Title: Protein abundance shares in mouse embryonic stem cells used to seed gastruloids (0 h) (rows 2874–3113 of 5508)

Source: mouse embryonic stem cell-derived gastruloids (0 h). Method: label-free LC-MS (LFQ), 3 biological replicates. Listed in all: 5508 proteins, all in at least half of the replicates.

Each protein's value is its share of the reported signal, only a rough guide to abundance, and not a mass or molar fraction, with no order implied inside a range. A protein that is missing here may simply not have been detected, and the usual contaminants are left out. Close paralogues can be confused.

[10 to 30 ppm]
Alanine--tRNA ligase, mitochondrial (Aars2); ATP-binding cassette sub-family C member 4 (Abcc4); BRISC complex subunit Abraxas 2 (Abraxas2); Acyl-CoA dehydrogenase family member 11 (Acad11); Isobutyryl-CoA dehydrogenase, mitochondrial (Acad8); Short/branched chain specific acyl-CoA dehydrogenase, mitochondrial (Acadsb); Gamma-adducin (Add3); Adipose-secreted signaling protein (Adissp); Transcription factor Gibbin (Ahdc1); Ahnak2; AH receptor-interacting protein (Aip); LIM domain-containing protein ajuba (Ajuba); RNA demethylase ALKBH5 (Alkbh5); Ankyrin repeat and KH domain containing 1 (Ankhd1); Aminopeptidase N (Anpep); Arfaptin-1 (Arfip1); Rho GTPase-activating protein 17 (Arhgap17); ATPase family AAA domain-containing protein 5 (Atad5); Activating transcription factor 7-interacting protein 1 (Atf7ip); 2-oxoisovalerate dehydrogenase subunit beta, mitochondrial (Bckdhb).
BCLAF1 and THRAP3 family member 3 (Bclaf3); Breast cancer type 1 susceptibility protein homolog (Brca1); Lys-63-specific deubiquitinase BRCC36 (Brcc3); Calcium/calmodulin-dependent protein kinase type II subunit gamma (Camk2g); Calmodulin-regulated spectrin-associated protein 1 (Camsap1); Peripheral plasma membrane protein CASK (Cask); Cytosolic arginine sensor for mTORC1 subunit 1 (Castor1); Coiled-coil domain-containing protein 117 (Ccdc117); Coiled-coil domain-containing protein 22 (Ccdc22); Coiled-coil domain-containing protein 43 (Ccdc43); Cyclin-T1 (Ccnt1); Cyclin-T2 (Ccnt2); Translation initiation factor eIF2 assembly protein (Cdc123); Cell division cycle protein 20 homolog (Cdc20); Cell division cycle-associated protein 2 (Cdca2); Centromere-associated protein E (Cenpe); Chromodomain-helicase-DNA-binding protein 1-like (Chd1l); Charged multivesicular body protein 3 (Chmp3); Chromosome transmission fidelity protein 18 homolog (Chtf18); Polyribonucleotide 5'-hydroxyl-kinase Clp1 (Clp1).
Clathrin light chain B (Cltb); N-acylneuraminate cytidylyltransferase (Cmas); Bifunctional coenzyme A synthase (Coasy); Conserved oligomeric Golgi complex subunit 4 (Cog4); Coronin-7 (Coro7); Cytochrome c oxidase subunit 7C, mitochondrial (Cox7c); Carboxypeptidase D (Cpd); Cyclic AMP-responsive element-binding protein 1 (Creb1); Peroxisomal carnitine O-octanoyltransferase (Crot); Tyrosine-protein kinase CSK (Csk); Cytochrome b-245 chaperone 1 (Cybc1); Cytochrome P450 20A1 (Cyp20a1); DCN1-like protein 5 (Dcun1d5); N(G),N(G)-dimethylarginine dimethylaminohydrolase 1 (Ddah1); ATP-dependent DNA helicase DDX31 (Ddx31); Deoxyhypusine synthase (Dhps); Dehydrogenase/reductase SDR family member 4 (Dhrs4); Pre-mRNA-splicing factor ATP-dependent RNA helicase DHX16 (Dhx16); DNA methyltransferase 1-associated protein 1 (Dmap1); Mitochondrial import inner membrane translocase subunit TIM14 (Dnajc19).
DnaJ homolog subfamily C member 3 (Dnajc3); Developmental pluripotency-associated protein 4 (Dppa4); tRNA-dihydrouridine(16/17) synthase [NAD(P)(+)]-like (Dus1l); Dynein light chain 1, cytoplasmic (Dynll1); 3-beta-hydroxysteroid-Delta(8),Delta(7)-isomerase (Ebp); Protein ecdysoneless homolog (Ecd); Eukaryotic translation initiation factor 4E type 2 (Eif4e2); Eukaryotic translation initiation factor 4 gamma 3 (Eif4g3); ELAV-like protein (Elavl2); Echinoderm microtubule-associated protein-like 2 (Eml2); Cytosolic endo-beta-N-acetylglucosaminidase (Engase); Band 4.1-like protein 5 (Epb41l5); Epoxide hydrolase 1 (Ephx1); Epithelial splicing regulatory protein 1 (Esrp1); Exocyst complex component 2 (Exoc2); Exocyst complex component 3 (Exoc3); Fanconi anemia group D2 protein homolog (Fancd2); FAST kinase domain-containing protein 2, mitochondrial (Fastkd2); Fructose-1,6-bisphosphatase isozyme 2 (Fbp2); F-box/LRR-repeat protein 19 (Fbxl19).
NADPH:adrenodoxin oxidoreductase, mitochondrial (Fdxr); Ketosamine-3-kinase (Fn3krp); Formin-binding protein 4 (Fnbp4); FRY like transcription coactivator (Fryl); GRB2-associated-binding protein 1 (Gab1); UDP-glucose 4-epimerase (Gale); GRIP and coiled-coil domain-containing protein 2 (Gcc2); Gem-associated protein 2 (Gemin2); DNA replication complex GINS protein PSF2 (Gins2); PDZ domain-containing protein GIPC1 (Gipc1); Guanine nucleotide-binding protein G(I)/G(S)/G(O) subunit gamma-5 (Gng5); Golgin subfamily A member 3 (Golga3); G patch domain-containing protein 8 (Gpatch8); Glutathione S-transferase Mu 5 (Gstm5); Maleylacetoacetate isomerase (Gstz1); General transcription factor 3C polypeptide 2 (Gtf3c2); Protein HGH1 homolog (Hgh1); 3-hydroxyisobutyrate dehydrogenase, mitochondrial (Hibadh); HCLS1-binding protein 3 (Hs1bp3); Integrator complex subunit 10 (Ints10).
Integrator complex subunit 5 (Ints5); IQ calmodulin-binding motif-containing protein 1 (Iqcb1); Probable E3 ubiquitin-protein ligase IRF2BPL (Irf2bpl); Lysine-specific demethylase 5C (Kdm5c); Kelch domain-containing protein 4 (Klhdc4); Kelch-like protein 22 (Klhl22); Laminin subunit alpha-1 (Lama1); Lysosome-associated membrane glycoprotein 2 (Lamp2); Leukocyte receptor cluster member 8 homolog (Leng8); LIM domain kinase 2 (Limk2); LIM domain only 7 (Lmo7); Lipopolysaccharide-responsive and beige-like anchor protein (Lrba); Leucine-rich repeat-containing protein 57 (Lrrc57); U6 snRNA-associated Sm-like protein LSm8 (Lsm8); Dual specificity mitogen-activated protein kinase kinase 6 (Map2k6); MAP/microtubule affinity-regulating kinase 3 (Mark3); Methylcrotonoyl-CoA carboxylase subunit alpha, mitochondrial (Mccc1); Malignant T-cell-amplified sequence 1 (Mcts1); Malignant T-cell-amplified sequence 2 (Mcts2); NADP-dependent malic enzyme (Me1).
Mediator of RNA polymerase II transcription subunit 4 (Med4); eEF1A lysine and N-terminal methyltransferase (Mettl13); N(6)-adenosine-methyltransferase catalytic subunit METTL3 (Mettl3); Mitochondrial intermediate peptidase (Mipep); DNA mismatch repair protein MLH1 (Mlh1); M-phase phosphoprotein 8 (Mphosph8); MAGUK p55 subfamily member 7 (Mpp7); Large ribosomal subunit protein uL10m (Mrpl10); Large ribosomal subunit protein uL16m (Mrpl16); Large ribosomal subunit protein uL2m (Mrpl2); Large ribosomal subunit protein uL3m (Mrpl3); Large ribosomal subunit protein uL4m (Mrpl4); Large ribosomal subunit protein uL29m (Mrpl47); Small ribosomal subunit protein mS25 (Mrps25); Ribosome-recycling factor, mitochondrial (Mrrf); DNA mismatch repair protein (Msh3); Mitochondrial carrier homolog 1 (Mtch1); Mitochondrial fission regulator 1-like (Mtfr1l); Phosphatidylinositol-3-phosphate phosphatase MTMR7 (Mtmr7); N-alpha-acetyltransferase 16, NatA auxiliary subunit (Naa16).
N-alpha-acetyltransferase 20 (Naa20); Nicastrin (Ncstn); Kinetochore protein NDC80 homolog (Ndc80); NADH dehydrogenase [ubiquinone] 1 alpha subcomplex subunit 2 (Ndufa2); NADH dehydrogenase [ubiquinone] 1 beta subcomplex subunit 4 (Ndufb4); NADH dehydrogenase [ubiquinone] iron-sulfur protein 6, mitochondrial (Ndufs6); Adaptin ear-binding coat-associated protein 1 (Necap1); Ubiquitin-like protein NEDD8 (Nedd8); Nuclear factor NF-kappa-B p105 subunit (Nfkb1); Nuclear transcription factor, X-box binding-like 1 (Nfxl1); Nucleolar MIF4G domain-containing protein 1 (Nom1); RNA-binding protein Nova-2 (Nova2); NAD(P)H dehydrogenase [quinone] 1 (Nqo1); Non-structural maintenance of chromosomes element 4 (Nsmce4a); N-terminal Xaa-Pro-Lys N-methyltransferase 1 (Ntmt1); Diphosphoinositol polyphosphate phosphohydrolase 3-beta (Nudt11/Nudt10); Prolyl 3-hydroxylase 1 (P3h1); PALM2-AKAP2 fusion protein (Pakap); Propionyl-CoA carboxylase alpha chain, mitochondrial (Pcca); Ethanolamine-phosphate cytidylyltransferase (Pcyt2).
Phosducin-like protein (Pdcl); Peroxisomal trans-2-enoyl-CoA reductase (Pecr); Peflin (Pef1); PIH1 domain-containing protein 1 (Pih1d1); Phosphatidylinositol 3-kinase catalytic subunit type 3 (Pik3c3); Phosphatidylserine decarboxylase proenzyme, mitochondrial (Pisd); Pleckstrin homology domain containing, family A member 5 (Plekha5); Multifunctional procollagen lysine hydroxylase and glycosyltransferase LH3 (Plod3); Plexin-A1 (Plxna1); DNA-directed RNA polymerase III subunit RPC3 (Polr3c); Protein phosphatase 1 regulatory subunit 12C (Ppp1r12c); Homologous-pairing protein 2 homolog (Psmc3ip); Proteasome assembly chaperone 4 (Psmg4); Focal adhesion kinase 1 (Ptk2); Protein tyrosine phosphatase type IVA 2 (Ptp4a2); Pumilio homolog 2 (Pum2); Peroxidasin homolog (Pxdn); Glutamine and serine-rich protein 1 (Qser1); Rab GTPase-binding effector protein 2 (Rabep2); RalBP1-associated Eps domain-containing protein 1 (Reps1).
Retroelement silencing factor 1 (Resf1); Rhophilin-2 (Rhpn2); Serine/threonine-protein kinase RIO1 (Riok1); mRNA-capping enzyme (Rngtt); Regulation of nuclear pre-mRNA domain-containing protein 1A (Rprd1a); Active regulator of SIRT1 (Rps19bp1); Ras-related GTP-binding protein A (Rraga); Ribosomal RNA processing protein 36 homolog (Rrp36); Replication termination factor 2 (Rtf2); Protein S100-A10 (S100a10); SCY1-like protein 2 (Scyl2); Selenoprotein H (Selenoh); Small EDRK-rich factor 2 (Serf2); Mothers against decapentaplegic homolog 2 (Smad2); Small acidic protein (Smap); Nonsense-mediated mRNA decay factor SMG8 (Smg8); Smoothelin (Smtn); Beta-2-syntrophin (Sntb2); Transcription factor Sp1 (Sp1); Protein Spindly (Spdl1).
Spectrin beta chain (Sptbn2); Serine palmitoyltransferase 1 (Sptlc1); Serine/threonine-protein kinase 26 (Stk26); Syntaxin-binding protein 1 (Stxbp1); TBC1 domain family member 17 (Tbc1d17); TRPM8 channel-associated factor 1 (Tcaf1); Tyrosyl-DNA phosphodiesterase 2 (Tdp2); Methylcytosine dioxygenase TET1 (Tet1); Tight junction-associated protein 1 (Tjap1); Thymidine kinase, cytosolic (Tk1); Triokinase/FMN cyclase (Tkfc); Translation machinery-associated protein 16 (Tma16); Putative divalent cation/proton antiporter TMEM165 (Tmem165); Protein O-mannosyl-transferase TMTC3 (Tmtc3); Thioredoxin-related transmembrane protein 1 (Tmx1); Thioredoxin-related transmembrane protein 2 (Tmx2); 182 kDa tankyrase-1-binding protein (Tnks1bp1); tRNA (guanine(27)-N(2))-dimethyltransferase (Trmt1l); Thiosulfate sulfurtransferase (Tst); Ubiquitin-like modifier-activating enzyme 5 (Uba5).
Uridine-cytidine kinase 2 (Uck2); Ubiquitin-fold modifier 1 (Ufm1); rRNA-processing protein UTP23 homolog (Utp23); VPS35 endosomal protein-sorting factor-like (Vps35l); Vacuolar protein sorting-associated protein 51 homolog (Vps51); Vacuolar protein sorting-associated protein 52 homolog (Vps52); Vesicle transport through interaction with t-SNAREs homolog 1B (Vti1b); WASH complex subunit 2 (Washc2); WD repeat-containing protein 26 (Wdr26); WD repeat-containing protein 35 (Wdr35); WD repeat domain phosphoinositide-interacting protein 3 (Wdr45b); Protein Wiz (Wiz); Exportin-6 (Xpo6); Protein YIF1B (Yif1b); Transcriptional repressor protein YY1 (Yy1); Zinc finger CCCH domain-containing protein 4 (Zc3h4); AN1-type zinc finger protein 6 (Zfand6); Zinc finger protein-like 1 (Zfpl1); Zinc finger protein 219 (Znf219); Zinc-regulated GTPase metalloprotein activator 1 (Zng1).